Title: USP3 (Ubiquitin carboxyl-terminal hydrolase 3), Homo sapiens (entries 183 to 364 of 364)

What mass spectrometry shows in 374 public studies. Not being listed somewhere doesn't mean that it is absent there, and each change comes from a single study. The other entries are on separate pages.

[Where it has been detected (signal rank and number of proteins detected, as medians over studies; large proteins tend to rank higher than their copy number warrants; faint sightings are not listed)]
leukemic stem/progenitor cells; #4400 of 7800 (1 study)
cultured breast cell line; #4200 of 6900 (1 study)
ML-2 cells; #3800 of 5800 (1 study)
KM12C cells; #4200 of 6800 (1 study)
tumor pericytes; #3800 of 5600 (1 study)
PEO1 cells; #4000 of 6300 (1 study)
embryonic stem cells; #4800 of 9000 (3 studies, 3800 to 5100)
iPSC-derived cardiomyocytes; #4700 of 8600 (2 studies, 4100 to 5400)
HUVEC; #4800 of 8900 (2 studies, 4000 to 5600)
OCI-AML3 cells; #4000 of 6000 (1 study)
Ewing sarcoma cells; #4400 of 7300 (1 study)
MDA-MB-231 cells; #4900 of 9300 (5 studies, 3800 to 6400)
MM6 cells; #3900 of 5900 (1 study)
PC-3 cells; #4500 of 7600 (3 studies, 3800 to 6000)
MIA PaCa-2 cells; #4300 of 6900 (2 studies, 2900 to 5600)
iPSC-derived neurons; #4400 of 7500 (2 studies, 4000 to 4800)
WM239A cells; #4300 of 7100 (1 study)
colorectal cancer organoids; #4000 of 6200 (1 study)
GSC456 glioblastoma stem cells; #4300 of 7000 (1 study)
MOLT-4 cells; #3800 of 5600 (2 studies, 3400 to 4200)
UT-7 cells; #4000 of 5900 (1 study)
Huh7 cells; #4500 of 7600 (7 studies, 2900 to 5000)
microglia; #4400 of 7200 (1 study)
SET-2 cells; #4000 of 5900 (1 study)
MM.1S cells; #4400 of 7000 (3 studies, 4000 to 4600)
LNCaP cells; #4200 of 6500 (4 studies, 2200 to 5100)
NB4 cells; #4100 of 6000 (1 study)
SKM-1 cells; #4100 of 6000 (1 study)
BLM cells; #4600 of 7700 (1 study)
PLB-985 cells; #4100 of 5900 (1 study)
HaCaT cells (Homo sapiens with Human alphaherpesvirus 1); #4000 of 5800 (1 study)
NCI-H660 cells; #5200 of 9500 (1 study)
HEK293 cells; #4700 of 7700 (16 studies, middle half 4200 to 5000)
BE(2)-C cells; #4600 of 7400 (1 study)
QBI-293 cells; #4500 of 7000 (1 study)
cancer cell lines; #4600 of 7300 (1 study)
SNU-423 cells; #4400 of 6600 (1 study)
Ramos cells; #4400 of 6700 (2 studies, 4200 to 4700)
MFM223 and MDA-MB-231 cells; #4500 of 6900 (1 study)
OECM-1 cells; #4400 of 6700 (1 study)
DLD-1 cells; #5300 of 9300 (2 studies, 4500 to 6000)
placenta barrier model; #4700 of 7200 (1 study)
fibroblasts; #4600 of 7200 (2 studies, 4400 to 4900)
bone marrow mesenchymal stem cells; #4600 of 7100 (1 study)
MEG-01 cells; #4700 of 7400 (1 study)
AsPC-1 cells; #4600 of 6700 (1 study)
mobilized peripheral blood CD34+ cells; #5100 of 8300 (1 study)
OCI-Ly1 cells; #5000 of 7900 (1 study)
jejunal enteroids; #4600 of 6700 (1 study)
COR-L24 cells; #5200 of 8500 (1 study)
lung; #5600 of 9800 (2 studies, 5100 to 6100)
mesangial cells; #4700 of 6800 (1 study)
Huh7 cells (Homo sapiens with Severe acute respiratory syndrome coronavirus 2); #5000 of 7600 (1 study)
mesenchymal stem cells; #5000 of 7500 (1 study)
foreskin fibroblasts; #4900 of 7200 (1 study)
NCI-H1975 cells; #5100 of 7900 (1 study)
prostate cancer organoids; #4900 of 7100 (1 study)
A-498 cells; #5000 of 7400 (1 study)
induced neurons; #5200 of 7600 (3 studies, 3500 to 5900)
colorectal tumor; #6000 of 10000 (1 study)
293T cells; #5200 of 7600 (1 study)
HEK293 Flp-In cells; #5500 of 8400 (1 study)
cerebral organoids; #5200 of 7700 (2 studies, 5100 to 5400)
293T cells (Homo sapiens with Severe acute respiratory syndrome coronavirus 2); #5200 of 7600 (1 study)
ARPE-19 cells; #5500 of 8300 (1 study)
brain endothelial cells; #5600 of 8500 (1 study)
aortic endothelial cells; #5700 of 8600 (1 study)
medulloblastoma; #5600 of 8200 (1 study)
SEM cells; #5600 of 8100 (1 study)
medulloblastoma tumor; #5700 of 8300 (1 study)
kidney endothelial cells; #5900 of 8500 (1 study)
T-REx-293 cells; #6000 of 8900 (1 study)
lung endothelial cells; #5900 of 8500 (1 study)

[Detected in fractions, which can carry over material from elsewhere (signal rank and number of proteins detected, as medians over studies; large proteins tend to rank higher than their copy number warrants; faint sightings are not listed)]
KBM-7 cells, chromatin; #700 of 3200 (1 study)
Huh7 cells, nucleus; #1200 of 4200 (1 study)

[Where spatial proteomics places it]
nucleus; NCI-H1568 cells, NCI-H1975 cells, NCI-H2009 cells, NCI-H727 cells, HEK293 cells, SGBS preadipocytes
chromatin; U2OS cells, A549 cells
nucleosol; HCC827 cells, MCF7 cells, NCI-H322 cells

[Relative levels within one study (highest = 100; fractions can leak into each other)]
LCC2 cells 100, HCC1954 cells 83, MCF7 cells 77, HCC70 cells 67, down to BT-549 cells 51
CAL-51 cells 100, MCF7 cells 69, BT-20 cells 49, HCC1143 cells 48, down to HCC38 cells 36
SUM185PE cells 100, HCC1599 cells 99, MDA-MB-453 cells 94, MDA-MB-468 cells 66, down to HCC2157 cells 37
embryoid bodies 100, foreskin fibroblasts 53, induced pluripotent stem cells 21
RKO cells 100, HT-29 cells 74, induced pluripotent stem cells 14
RS4;11 cells 100, U-937 cells 94, SD-1 cells 93, MOLM-13 cells 74, down to HL-60 cells 33
KYSE-270 cells 100, SU.86.86 cells 89, COR-L24 cells 48, TT cells 27
Jurkat cells 100, SK-N-AS cells 45, CAL-33 cells 40, HEK293T cells 27
HCT116 cells 100, U2OS cells 92, RPE1 cells 31, HEK293T cells 28
HuH-1 cells 100, PLC/PRF/5 cells 44, Hep3B cells 33, HuH-6 cells 28, down to SNU-387 cells 2
K562 cells 100, SK-MEL-147 cells 88, Jurkat cells 75, A431 cells 72, down to NCI-H2030 cells 26
HuH-1 cells 100, PLC/PRF/5 cells 43, Hep3B cells 33, Huh-6 cells 28, down to SNU-387 cells 2
fractions of neural stem cells: nucleus 100, whole 40, cytosol 16
K562 cells 100, MOLM-16 cells 79, NOMO-1 cells 30

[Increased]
nsp15 K290A EndoU mutant vs wild-type SARS-CoV-2 (72 h) [human stem cell-derived lung alveolar type II epithelial cells]: quantified only in K290A 72h (n=3)
STBD1 siRNA knockdown vs control siRNA [human clear cell renal cell carcinoma (ccRCC) cell line cells]: 1.6-fold (n=3)
embryoid bodies vs iPSCs [embryoid bodies differentiated from human hi12 iPSCs vs human hi12 induced pluripotent stem cells]: 4.6-fold (n=3)
embryoid body differentiation vs undifferentiated stem cells [embryoid bodies differentiated from human HS980 embryonic stem cells vs human HS980 embryonic stem cells]: 1.6-fold (n=3)
heat shock vs control [crude chromatin fraction of human HEK293 cells]: 2.7-fold (n=3)
heat shock followed by recovery vs control [crude chromatin fraction of human HEK293 cells]: 2.8-fold (n=3)
FAM134A/B/C triple knockout vs wild type [day-12 induced neurons derived from human H9 embryonic stem cells]: 2-fold (n=3)
day 3 of neuronal differentiation vs undifferentiated iPSCs [human KOLF2.1J iPSCs differentiated into neurons in culture]: 2.3-fold (n=5)
day 7 of neuronal differentiation vs undifferentiated iPSCs [human KOLF2.1J iPSCs differentiated into neurons in culture]: 1.6-fold (n=5)
differentiation day 3 (72 h) vs proliferating myoblasts (day -1) [immortalized human KM155C25 skeletal muscle satellite cells]: 1.3-fold (n=3)
hydroxychloroquine vs water control [human MIA PaCa-2 pancreatic cancer cells]: 3.3-fold (n=3)
radioresistant OE33R vs parental radiosensitive OE33P [human OE33 oesophageal adenocarcinoma cells]: 1.5-fold (n=4)
FB23-2 (8 µM, 24 h) vs DMSO [patient-derived SU-DIPGXIII diffuse midline glioma cells]: 1.7-fold (n=3)
SW620 vs SW480 cells [human SW620 colorectal adenocarcinoma cells vs human SW480 colorectal adenocarcinoma cells]: 1.4-fold (n=3)
32 °C vs 37 °C in CPSF6 knockdown cells [human U-2 OS osteosarcoma cells]: 1.6-fold (n=4)

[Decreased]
22Rv1 prostate cancer cells vs benign RWPE-1 cells, both in MEM [human 22Rv1 prostate cancer cells vs human RWPE-1 benign prostate epithelial cells]: 1.9-fold (n=3)
BRAF-inhibitor-resistant A375R vs parental A375, both DMSO-treated [BRAF-inhibitor-resistant human A375R melanoma cells selected with PLX4032 vs human A375 melanoma cells]: 1.7-fold (n=4)
PR8 virus with NS1 F103/M106 infection vs mock [human A549 cells]: 1.5-fold (n=6)
bleomycin (60 ug/mL, 72 h) vs DMSO control [human A549 lung adenocarcinoma cells]: 1.8-fold (n=5)
dexamethasone (1 µM, 48 h) vs untreated [human A549 lung adenocarcinoma cells]: 2.3-fold (n=4)
menadione vs untreated [human DU145 prostate cancer cells]: 1.6-fold (n=4)
DAP5 shRNA knockdown vs non-targeting shRNA [human H9 embryonic stem cells grown on Matrigel after passage on mouse feeder fibroblasts]: 5.3-fold (n=4)
5 µM FRB44 vs untreated [patient-derived GNS166 glioma stem cells cultured as adherent neural stem cell cultures]: 1.6-fold (n=4)
5 µM FRB56 vs untreated [patient-derived GNS166 glioma stem cells cultured as adherent neural stem cell cultures]: 1.7-fold (n=4)
NAA30 knockout vs wild type [human HAP1 cells]: 4.1-fold (n=4)
hypoxia (1% O2, 1 week) vs normoxia (21% O2) [human HEK293 wild-type cells]: 1.6-fold (n=3)
chronic heat stress 39 °C for 4 days vs 37 °C, wild type [human HEK293T cells]: 1.9-fold (n=3)
chronic heat stress 39 °C for 1 day vs 37 °C, Hsp90α knockout [human HEK293T cells]: 1.5-fold (n=3)
chronic heat stress 39 °C for 4 days vs 37 °C, Hsp90α knockout [human HEK293T cells]: 2.2-fold (n=3)
chronic heat stress 39 °C for 4 days vs 37 °C, Hsp90β knockout [human HEK293T cells]: 1.6-fold (n=3)
MARCHF6 knockout vs non-targeting control [human HEK293T cells]: 1.3-fold (n=3)
dengue virus 2 infection vs mock, in empty-vector control cells [human Huh7.5 hepatoma cells transduced with lentivirus]: quantified only in control mock (n=5)
replicative senescent vs proliferative, both ATP-supplemented [NP-40-insoluble fraction of human IMR90 lung fibroblasts]: 1.8-fold (n=4)
replicative senescent vs proliferative [total lysate of human IMR90 lung fibroblasts]: 1.7-fold (n=4)
Inflachromene (5 days) vs untreated [proliferative early-passage human IMR90 lung fibroblasts]: 1.8-fold (n=3)
serum starvation (0.01% FBS, 1 day) vs complete medium [proliferative early-passage human IMR90 lung fibroblasts]: 1.6-fold (n=3)
day 7 of neuronal induction vs undifferentiated iPSCs [human iPSC-derived cells carrying doxycycline-inducible NGN2, cultured feeder-free]: 3.1-fold (n=3)
day 14 of neuronal induction vs undifferentiated iPSCs [human iPSC-derived cells carrying doxycycline-inducible NGN2, cultured feeder-free]: 2.6-fold (n=3)
day 60 vs day 5 of maturation, cTnC D65A mutant [human iPSC-derived cardiomyocytes]: 4.7-fold (n=3)
day 11 of differentiation vs day 0 iPSCs [human Ff-I01 iPSCs differentiated into hepatocyte-like cells in 2D culture]: 1.3-fold (n=3)
day 13 of differentiation vs day 0 iPSCs [human Ff-I01 iPSCs differentiated into hepatocyte-like cells in 2D culture]: 1.8-fold (n=3)
day 17 of differentiation vs day 0 iPSCs [human Ff-I01 iPSCs differentiated into hepatocyte-like cells in 2D culture]: 2.1-fold (n=2)
day 21 of differentiation vs day 0 iPSCs [human Ff-I01 iPSCs differentiated into hepatocyte-like cells in 2D culture]: 1.8-fold (n=3)
apical-out suspension culture vs Matrigel culture, both in differentiation medium for 6 days [human jejunal enteroids derived from adult stem cells]: 2.1-fold (n=4)
PMA vs untreated, in SNORD127-inactivated cells [human K562 cells with SNORD127 gene inactivated]: 2-fold (n=3)
PMA vs untreated, in SNORD98-inactivated cells [human K562 cells with SNORD98 gene inactivated]: 1.6-fold (n=4)
PMA vs untreated, in SNORD91A-inactivated cells [human K562 cells with SNORD91A gene inactivated]: 1.7-fold (n=4)
heat shock (0 h recovery) vs mock shock [NP-40-soluble proteins of human K562 cells]: 1.3-fold (n=3)
heat shock (1 h recovery) vs mock shock [NP-40-soluble proteins of human K562 cells]: 1.4-fold (n=3)
heat shock (2 h recovery) vs mock shock [NP-40-soluble proteins of human K562 cells]: 1.3-fold (n=3)
ATP6V1E1 knockdown vs non-targeting control [lysosomes isolated by Lyso-IP from human K562 CRISPRi cells (total lysosomal extract)]: 2.3-fold (n=3)
LNCaP prostate cancer cells vs benign RWPE-1 cells, both in MEM [human LNCaP prostate cancer cells vs human RWPE-1 benign prostate epithelial cells]: 1.8-fold (n=3)
day 15 of differentiation vs day 0, wild type [human LUHMES cells differentiated towards neurons in culture]: 2.8-fold (n=3)
M1 macrophages vs monocytes [monocyte-derived myeloid cells from healthy human blood donors vs monocytes from healthy human blood donors]: 2.8-fold (n=3)
M2 macrophages vs monocytes [monocyte-derived myeloid cells from healthy human blood donors vs monocytes from healthy human blood donors]: 3.6-fold (n=3)
co-culture with neural progenitor cells vs spheroids alone [human MCF-7 breast cancer cells FACS-sorted from 3D spheroids]: 1.3-fold (n=4)
palbociclib (7 days) vs DMSO, in serum-containing medium [human MDA-MB-231 breast cancer cells]: 1.8-fold (n=2)
palbociclib (7 days) vs DMSO, serum-free medium for the last 24 h [human MDA-MB-231 breast cancer cells]: 1.6-fold (n=3)
dexamethasone vs solvent control [human MM1.S multiple myeloma cells]: 1.6-fold (n=4)
RMC-7977 (168 h) vs DMSO [human PANC-1 pancreatic cancer cells]: 1.8-fold (n=3)
PC3 prostate cancer cells vs benign RWPE-1 cells, both in MEM [human PC3 prostate cancer cells vs human RWPE-1 benign prostate epithelial cells]: 2.1-fold (n=3)
FT671 vs DMSO, undifferentiated [human SH-SY5Y neuroblastoma cells]: 1.9-fold (n=3)
differentiation for 10 days vs undifferentiated, wild type [human SH-SY5Y neuroblastoma cells]: 2.1-fold (n=3)
EL133 vs DMSO [human U2OS cells]: 1.8-fold (n=4)
Bardoxolone vs DMSO [human U2OS cells]: 2.6-fold (n=4)

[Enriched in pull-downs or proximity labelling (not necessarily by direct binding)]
ubiquitin bait vs empty beads [affinity enrichments from human HEK293 cell extracts]: quantified only in Ub (n=3)
pS65-ubiquitin bait vs empty beads [affinity enrichments from human HEK293 cell extracts]: quantified only in pUb (n=3)
non-hydrolyzable pS65-ubiquitin bait vs empty beads [affinity enrichments from human HEK293 cell extracts]: quantified only in nh-pUb (n=3)
Strep-tagged ubiquitin pull-down vs empty beads [Strep-Tactin pull-downs from human HEK293T whole cell extract]: 180-fold (n=3)
nucleosome pull-down vs empty beads [streptavidin-bead pull-downs from human HEK293T cell lysate]: quantified only in nucleosome (n=3)
chromatosome (unmodified H1.2) pull-down vs empty beads [streptavidin-bead pull-downs from human HEK293T cell lysate]: quantified only in chromatosome unmodified (n=3)
OTULIN activity-based probe pull-down vs no-probe control [streptavidin pull-downs from ATP-depleted lysates of human Jurkat T cells]: quantified only in OTULIN probe (n=4)
TurboID-TRIM52 pull-down vs TurboID-EGFP pull-down, both with epoxomicin [streptavidin pull-downs of biotinylated proteins from human RKO cells expressing TurboID-TRIM52 vs streptavidin pull-downs of biotinylated proteins from human RKO cells expressing TurboID-EGFP]: 3.9-fold (n=3)
NEDD8 bait vs empty beads [affinity enrichments from human SH-SY5Y cell extracts]: quantified only in NEDD8 (n=3)
ubiquitin bait vs empty beads [affinity enrichments from human SH-SY5Y cell extracts]: quantified only in Ub (n=3)
pS65-ubiquitin bait vs empty beads [affinity enrichments from human SH-SY5Y cell extracts]: quantified only in pUb (n=3)
non-hydrolyzable pS65-ubiquitin bait vs empty beads [affinity enrichments from human SH-SY5Y cell extracts]: quantified only in nh-pUb (n=3)
HA-Ub-PA probe pull-down vs no-probe control [anti-HA pull-downs from human SH-SY5Y neuroblastoma cell lysates]: quantified only in probe, DMSO (n=2)
RNF4-TULIP2 pull-down vs RNF4-TULIP2-ΔGG pull-down [Ni-NTA pull-downs of RNF4-TULIP2 constructs from human U2OS cells]: 380-fold (n=2)

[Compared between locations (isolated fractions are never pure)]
nucleus vs cytosol, resting cells [Homo sapiens CD4+ T cells]: 8.6-fold higher (n=3)
foreskin fibroblasts vs H9 embryonic stem cells [Homo sapiens]: 1.4-fold higher (n=3)
HCT116 vs HCT15 cells, both with BSA vehicle [Homo sapiens]: 2.6-fold higher (n=6)
HT-29 cells vs iPSCs [Homo sapiens]: 5.4-fold higher (n=3)
KURAMOCHI vs NIHOVCAR3 cells [Homo sapiens]: quantified only in NIHOVCAR3 (n=6)
low-density vs normal-density neutrophils, both after surgery [Homo sapiens]: 8.1-fold lower (n=4)
nucleus vs whole cell input [human neural stem cells]: 2.4-fold higher (n=4)
nucleus vs cytosol [human neural stem cells]: 5.5-fold higher (n=4)
RKO cells vs iPSCs [Homo sapiens]: 7.1-fold higher (n=3)

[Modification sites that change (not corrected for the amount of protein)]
K145 acetylation (Q9Y6I4): MS-275 (3 µM, 24 h) vs untreated [human HAP1 cells]: 1.4-fold higher (n=3)